Regulator of G-protein signaling 10 (RGS10) in Homo sapiens (entries 1 to 267 of 535)

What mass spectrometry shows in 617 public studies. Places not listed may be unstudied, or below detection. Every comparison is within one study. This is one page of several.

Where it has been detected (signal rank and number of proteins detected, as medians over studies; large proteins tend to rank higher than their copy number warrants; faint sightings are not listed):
conventional CD4+ T cells | #370 of 3000 (1 study)
CD3+ T cells | #450 of 3100 (1 study)
naive T cells | #590 of 5400 (1 study)
MDA-MB-231-LM2 cells | #620 of 5600 (1 study)
platelets | #490 of 3100 (7 studies, 330 to 1300)
CD4+CCR6+ T cells | #630 of 5000 (1 study)
HMEC-1 cells | #520 of 3300 (1 study)
blood platelets | #470 of 2600 (4 studies, 300 to 1100)
iPSC-derived microglia | #890 of 6500 (3 studies, 760 to 1600)
thymus | #620 of 3100 (1 study)
HMy2.C1R cells | #980 of 7700 (1 study)
high-grade glioma | #760 of 4600 (1 study)
regulatory T cells | #640 of 3100 (1 study)
microglia | #1000 of 7200 (1 study)
LUHMES cells | #840 of 4700 (2 studies, 680 to 1000)
skin-derived mast cells | #810 of 4100 (1 study)
TEX cells | #1100 of 6800 (1 study)
induced regulatory T cells | #830 of 3500 (1 study)
HEL cells | #1000 of 5500 (1 study)
memory T cells | #1100 of 5500 (1 study)
umbilical cord blood | #720 of 2200 (1 study)
HGEK-16 gingival keratinocytes (Homo sapiens with Aggregatibacter actinomycetemcomitans) | #900 of 3300 (1 study)
CD4+ CAR-T cells | #1200 of 5100 (1 study)
hCMEC/D3 cells | #1200 of 5500 (2 studies, 1100 to 1300)
CD4+ T cells | #1200 of 5200 (4 studies, 580 to 3500)
pancreatic cancer cell lines | #990 of 3500 (1 study)
SK-MEL-28 cells | #1400 of 7000 (2 studies, 1200 to 1600)
mobilized peripheral blood CD34+ cells | #1500 of 8300 (1 study)
SK-BR-3 cells | #1300 of 5600 (3 studies, 1300 to 1400)
BT40 cells | #1200 of 4600 (1 study)
prostate cancer organoids | #1500 of 7100 (1 study)
HGEK-16 gingival keratinocytes (Homo sapiens with Aggregatibacter aphrophilus) | #1000 of 3300 (1 study)
red blood cells | #540 of 880 (2 studies, 500 to 580)
HGEK-16 gingival keratinocytes | #1000 of 3100 (1 study)
colon cancer cells | #1400 of 6100 (1 study)
SK-MEL-239 cells | #1300 of 4700 (1 study)
NCI-H1975 cells | #1600 of 7900 (1 study)
MCF7-TR cells | #670 of 1300 (1 study)
imBMEP-A cells | #1100 of 3500 (1 study)
CD8+ T cells | #990 of 2600 (3 studies, 730 to 1300)
T cells | #1200 of 3900 (6 studies, 400 to 3100)
HSB-2 cells | #1100 of 3300 (1 study)
mature monocyte-derived dendritic cells (Homo sapiens with human herpesvirus 2) | #1200 of 3800 (1 study)
HFFF-TERT fibroblasts (Homo sapiens with human cytomegalovirus) | #1500 of 5800 (1 study)
CD8+ CAR-T cells | #1600 of 6400 (1 study)
luminal progenitor cells | #1600 of 5800 (1 study)
OVCAR-3 cells | #1600 of 6000 (2 studies, 800 to 2400)
OCI-AML5 cells | #1600 of 5900 (1 study)
QBI-293 cells | #1700 of 7000 (1 study)
HGEK-16 gingival keratinocytes (Homo sapiens with Aggregatibacter aphrophilus with Aggregatibacter actinomycetemcomitans) | #1200 of 3300 (1 study)
chronic lymphocytic leukemia cells | #1300 of 3800 (3 studies, 1200 to 2000)
lymphoblastoid cells | #1300 of 3600 (2 studies, 1100 to 1400)
KG-1a cells | #1600 of 6000 (1 study)
activated CD4+ T cells | #1200 of 3400 (1 study)
hematopoietic stem cells | #1300 of 3500 (1 study)
SupT1 cells | #1000 of 2300 (1 study)
T-ALL cells | #1900 of 7500 (1 study)
reticulocytes | #750 of 1200 (1 study)
H441 cells | #1900 of 7700 (2 studies, 1800 to 2100)
MOLT-4 cells | #1700 of 5600 (2 studies, 1600 to 1700)
monocyte-derived mature dendritic cells (Homo sapiens with Human alphaherpesvirus 1) | #1400 of 3900 (1 study)
mature monocyte-derived dendritic cells (Homo sapiens with human herpesvirus 1) | #1400 of 3800 (1 study)
A1847 cells | #1500 of 4400 (1 study)
MDA-MB-231 cells | #1600 of 4700 (31 studies, middle half 1300 to 2200)
monocyte-derived mature dendritic cells | #1400 of 3900 (1 study)
143B cells | #1600 of 4500 (1 study)
K029A cells | #1900 of 6600 (1 study)
LM2 cells | #2000 of 7400 (1 study)
colon submucosa/wall | #1300 of 3000 (1 study)
tonsil | #1600 of 5000 (1 study)
HEK293 Flp-In cells | #2100 of 8400 (1 study)
RKO cells | #1900 of 6500 (6 studies, 1700 to 2800)
HCT-15 cells | #1800 of 5900 (2 studies, 660 to 3000)
monocyte-derived mature dendritic cells (Homo sapiens with Human alphaherpesvirus 2) | #1500 of 3900 (1 study)
aortic smooth muscle cells | #1800 of 5300 (1 study)
MFM223 and MDA-MB-231 cells | #2100 of 6900 (1 study)
mature monocyte-derived dendritic cells | #1500 of 3800 (1 study)
H1299 cells | #2200 of 7500 (2 studies, 2100 to 2200)
AMO-1 cells | #1800 of 5300 (1 study)
leukemic stem/progenitor cells | #2200 of 7800 (1 study)
VCaP cells | #2000 of 6300 (2 studies)
Flp-In 293 cells | #2200 of 7700 (1 study)
circulating osteoprogenitor cells | #1400 of 2900 (1 study)
mammary xenograft tumor (Homo sapiens with Mus musculus) | #2300 of 8100 (1 study)
H1688 cells | #1200 of 2200 (1 study)
OVCAR-8 cells | #2100 of 6300 (2 studies, 2000 to 2100)
hTERT RPE-1 cells | #2300 of 7800 (2 studies, 1900 to 2700)
peripheral blood mononuclear cells | #2000 of 6100 (4 studies, 400 to 2100)
THP-1 macrophages | #1900 of 5200 (6 studies, 1000 to 2700)
KG-1 cells | #2000 of 6000 (1 study)
THP-1 macrophages (Homo sapiens with Vaccinia virus) | #2200 of 7200 (1 study)
cancer-associated fibroblasts | #2200 of 6700 (2 studies, 2000 to 2400)
iPSC-derived macrophages | #1800 of 4500 (4 studies, 670 to 2300)
lung microvascular endothelial cells | #1800 of 4600 (1 study)
COR-L24 cells | #2500 of 8500 (1 study)
ALL-SIL cells | #1600 of 3300 (1 study)
PSN1 cells | #2600 of 8900 (1 study)
HEL92.1.7 cells | #2100 of 5800 (1 study)
BLM cells | #2400 of 7700 (1 study)
trophectoderm-like cells | #2600 of 8600 (1 study)
OV81.2 cells | #2300 of 7200 (1 study)
tumor interstitial fluid | #1300 of 2200 (1 study)
Kasumi-1 cells | #1900 of 4500 (3 studies, 1800 to 1900)
HUVEC-CS cells | #2100 of 5900 (1 study)
MRC-5 cells | #1900 of 4700 (2 studies, 1600 to 2300)
skin mast cells | #1500 of 2900 (1 study)
SK-MEL-2 cells | #2300 of 6600 (1 study)
lymphoma cell lines | #2700 of 9100 (1 study)
synovial fibroblasts | #1300 of 2200 (1 study)
HCT116 cells | #2200 of 5700 (29 studies, middle half 1700 to 2500)
AC16 cells (Homo sapiens with Severe acute respiratory syndrome coronavirus 2) | #1900 of 4400 (1 study)
bone marrow reticulocytes | #1200 of 1700 (1 study)
RPE1 cells | #2100 of 5100 (2 studies, 1800 to 2400)
Jurkat cells | #2200 of 5900 (18 studies, middle half 1300 to 2400)
SK-N-BE(2) cells | #2500 of 7600 (1 study)
mammary epithelial and breast cancer cell lines | #1900 of 4300 (1 study)
MRC-5 cells (Homo sapiens with Simian adenovirus Y25 with Severe acute respiratory syndrome coronavirus 2) | #2200 of 5900 (1 study)
OCI cells | #1600 of 2900 (1 study)
KGN cells | #1800 of 3800 (2 studies, 1600 to 2000)
HCC1937 cells | #1900 of 4100 (1 study)
monocyte-derived macrophages | #2200 of 5700 (6 studies, 950 to 3800)
HPAF-II cells | #1700 of 3400 (2 studies, 1000 to 2400)
OVSAHO cells | #2100 of 5000 (1 study)
monocyte-derived dendritic cells | #1400 of 2100 (1 study)
pancreatic tumor | #2700 of 8200 (2 studies, 2500 to 2900)
CD34+ hematopoietic stem/progenitor cells | #2500 of 7000 (1 study)
DLD-1 cells | #2400 of 6600 (5 studies, 1500 to 3200)
bronchial epithelial cells | #1800 of 3600 (2 studies, 1200 to 2400)
head and neck squamous cell carcinoma tumor | #2900 of 9200 (1 study)
induced neurons | #2500 of 6700 (4 studies, 1000 to 4800)
AML cells | #2400 of 6200 (2 studies, 2300 to 2400)
A431 cells | #2400 of 6200 (4 studies, 1200 to 4700)
dental pulp stem cells | #2000 of 4400 (1 study)
LPS141 cells | #2500 of 6600 (1 study)
EGI-1 cells | #2300 of 5800 (1 study)
colon | #2100 of 4800 (3 studies, 2000 to 2800)
ACHN cells | #1800 of 3400 (1 study)
A375R cells | #2300 of 5600 (1 study)
naive pluripotent stem cells | #2000 of 4300 (1 study)
OCI-AML3 cells | #2200 of 5100 (2 studies, 310 to 4100)
foreskin fibroblasts | #2600 of 7200 (1 study)
Panc-1 cells | #2400 of 6200 (6 studies, 1500 to 3400)
MEG-01 cells | #2700 of 7300 (2 studies, 1900 to 3400)
synovial membrane | #2600 of 7000 (1 study)
C-28/I2 cells | #1900 of 3800 (1 study)
HT-1080 cells | #2200 of 5000 (5 studies, 2000 to 5100)
THP-1 cells | #2400 of 5900 (11 studies, middle half 1700 to 3000)
PANC-1 and stellate cell co-culture | #1500 of 2200 (1 study)
coronary artery endothelial cells | #1800 of 3100 (1 study)
A431/CCKBR cells | #1900 of 3500 (1 study)
breast | #2600 of 6600 (2 studies, 1700 to 3500)
cultured breast cell line | #2700 of 6900 (1 study)
skin | #2300 of 5300 (2 studies, 2000 to 2700)
HPNE cells | #2300 of 4900 (1 study)
HEK293T cells | #2500 of 5800 (17 studies, middle half 1600 to 3300)
HPB-ALL cells | #1900 of 3200 (1 study)
HPAC cells | #1600 of 2400 (1 study)
HK-2 cells (Homo sapiens with Severe acute respiratory syndrome coronavirus 2) | #2100 of 4300 (1 study)
A549 cells (Homo sapiens with Simian adenovirus Y25 with Severe acute respiratory syndrome coronavirus 2) | #2600 of 6400 (1 study)
SET-2 cells | #2500 of 5900 (1 study)
pancreatic cancer cells | #2600 of 6300 (3 studies, 1800 to 2800)
bronchial epithelial cells (Homo sapiens with Severe acute respiratory syndrome coronavirus 2) | #2400 of 5400 (1 study)
SK-MEL-147 cells | #2900 of 8000 (1 study)
SKM-1 cells | #2500 of 6000 (1 study)
coronary artery smooth muscle cells | #2100 of 4000 (1 study)
iPSC-derived neurons | #2700 of 6900 (5 studies, 1700 to 5200)
monocytes | #1900 of 3400 (2 studies, 1500 to 2400)
CCRF-CEM cells | #2000 of 3600 (1 study)
SD-1 cells | #2500 of 5700 (1 study)
RC-K8 cells | #2900 of 7800 (1 study)
T2 cells | #2300 of 4700 (1 study)
adipose tissue mast cells | #1800 of 3000 (1 study)
ABC-1 cells | #1900 of 3300 (1 study)
epithelial cells | #1800 of 2900 (1 study)
cancer cell lines | #2800 of 6900 (2 studies, 2600 to 3000)
MUTZ-3 cells | #2200 of 4200 (1 study)
K562 cells | #2600 of 6200 (20 studies, middle half 2000 to 3000)
cholangiocytes | #2900 of 7500 (1 study)
A549 cells (Homo sapiens with Influenza A virus) | #2500 of 5600 (3 studies, 2500 to 3200)
LOUCY cells | #2000 of 3600 (1 study)
bronchial epithelial cells (Homo sapiens with Severe acute respiratory syndrome-related coronavirus) | #2500 of 5400 (1 study)
MD55A3 cells | #3000 of 7700 (1 study)
NB1 cells | #3100 of 8300 (2 studies, 2900 to 3400)
NB4 cells | #2400 of 4900 (2 studies, 1600 to 3300)
IMR-90 cells | #3000 of 7500 (1 study)
BJ-5ta cells | #2800 of 6400 (1 study)
A549-ACE2 cells (Homo sapiens with Severe acute respiratory syndrome-related coronavirus) | #2600 of 5700 (1 study)
MV4-11 cells | #2800 of 6300 (6 studies, 1000 to 3100)
Ewing sarcoma xenograft tumors (Homo sapiens with Mus musculus) | #2600 of 5600 (1 study)
Ramos cells | #2800 of 6600 (3 studies, 1300 to 4100)
pleura | #2600 of 5500 (1 study)
T-REx-293 cells | #3000 of 7100 (2 studies, 2800 to 3100)
dermal fibroblasts | #2700 of 5800 (3 studies, 2400 to 4200)
GP2d cells | #2900 of 6700 (1 study)
U1 cells (Homo sapiens with Human immunodeficiency virus 1) | #2800 of 6400 (1 study)
PEER cells | #2100 of 3400 (1 study)
Capan-2 cells | #2500 of 4900 (1 study)
diffuse intrinsic pontine glioma cells | #2200 of 3800 (1 study)
A549-ACE2 cells | #2700 of 5700 (1 study)
aortic valve | #2200 of 3800 (1 study)
HL-60 cells | #2600 of 5400 (3 studies, 1700 to 3800)
skin fibroblasts | #2400 of 4500 (5 studies, 1200 to 2800)
H460 cells | #2900 of 6500 (1 study)
tumor pericytes | #2700 of 5600 (1 study)
JSQ-3 cells | #2100 of 3300 (1 study)
NCI-H1650 cells | #2100 of 3300 (1 study)
PC-3 cells | #3200 of 7500 (5 studies, 1400 to 3300)
prostate cancer cells | #3600 of 9600 (1 study)
SK-OV-3 cells | #2400 of 4400 (2 studies, 1800 to 3100)
HMC3 cells | #3300 of 8100 (2 studies, 2400 to 4200)
Caki-1 cells | #2100 of 3400 (1 study)
GAMG cells | #3100 of 7000 (2 studies, 3000 to 3100)
oral squamous cell carcinoma | #2500 of 4600 (1 study)
colon mucosa | #2400 of 4200 (1 study)
articular chondrocytes | #3100 of 7200 (1 study)
HUVEC | #3300 of 7900 (2 studies, 2500 to 4100)
451Lu cells | #2300 of 4000 (1 study)
UT-7 cells | #2800 of 5900 (1 study)
SKOV3-IP1 cells | #3000 of 6300 (1 study)
HFFF-TERT fibroblasts (Homo sapiens with Vaccinia virus) | #3100 of 6900 (2 studies, 2100 to 4100)
T24 cells | #3300 of 7700 (2 studies, 3200 to 3400)
HFFF-TERT fibroblasts | #3100 of 6900 (2 studies, 2000 to 4200)
A549 cells (Homo sapiens with Severe acute respiratory syndrome coronavirus 2) | #2900 of 6000 (2 studies, 2200 to 3600)
mesenchymal stem cells | #3100 of 6900 (2 studies, 2600 to 3600)
ovarian tumor | #3200 of 7300 (3 studies, 3000 to 3300)
bone marrow mesenchymal stem cells | #2800 of 5500 (2 studies, 2500 to 3100)
Caki-2 cells | #2200 of 3300 (1 study)
THP-1 cells (Homo sapiens with Mycobacterium marinum) | #2100 of 3100 (1 study)
P12-ICHIKAWA cells | #2200 of 3300 (1 study)
MIA PaCa-2 cells | #3000 of 6100 (7 studies, 2200 to 4200)
cultured cancer cells | #3500 of 8300 (1 study)
SNU-C5 cells (Homo sapiens with Escherichia coli) | #3700 of 9100 (1 study)
SNU-C5 cells | #3400 of 8000 (1 study)
NCI-H2030 cells | #3100 of 6200 (1 study)
Hs 578T cells | #2900 of 5500 (1 study)
KARPAS-45 cells | #2200 of 3400 (1 study)
trophoblast stem cells | #2800 of 5200 (2 studies, 2400 to 3200)
SUM159PT cells | #3000 of 6000 (4 studies, 2400 to 3600)
OECM-1 cells | #3200 of 6700 (1 study)
U937 cells | #2800 of 5400 (6 studies, 2100 to 3300)
DKFZ-BT40 cells | #2900 of 5600 (1 study)
LX-2 cells | #3400 of 7300 (2 studies, 2800 to 3900)
MDA-MB-468 cells | #3200 of 6700 (3 studies, 2800 to 3400)
peripheral blood leukemia cells | #3000 of 5600 (2 studies, 2600 to 3300)
ES-2 cells | #2800 of 4800 (1 study)
T47D cells | #3000 of 5600 (3 studies, 2800 to 3100)
lung | #3400 of 7300 (4 studies, 2700 to 5000)
MCF-7 cells | #3200 of 6500 (18 studies, middle half 2600 to 3800)
tumor | #3200 of 6200 (1 study)
macrophages | #2500 of 3900 (1 study)
AML blasts | #2900 of 5000 (1 study)
HT-29 cells | #3800 of 8600 (2 studies, 1300 to 6200)
fibroblasts (Homo sapiens with Murine respirovirus) | #3500 of 7300 (1 study)
lung adenocarcinoma cells | #3400 of 7100 (2 studies, 2500 to 4300)
HEK293 cells | #3300 of 6600 (29 studies, middle half 2500 to 3700)
giant cell tumor of bone cells | #3400 of 7000 (1 study)
OCI-AML2 cells | #2900 of 5200 (2 studies, 2600 to 3300)
low-grade serous ovarian carcinoma cell lines | #3000 of 5500 (1 study)
JeKo-1 cells | #3000 of 5500 (1 study)
breast tumor | #3100 of 5800 (2 studies, 2700 to 3500)
hippocampus | #2600 of 4100 (1 study)
white matter | #3400 of 6900 (1 study)
RCC4 cells | #3300 of 6300 (1 study)
HFFF-TERT fibroblasts (Homo sapiens with Human betaherpesvirus 5) | #3500 of 7000 (2 studies, 3200 to 3700)
MDA-MB-415 cells | #2600 of 4000 (1 study)
RPTEC/TERT1 cells | #2600 of 4000 (1 study)
HFF-1 cells | #3500 of 7200 (2 studies, 3400 to 3700)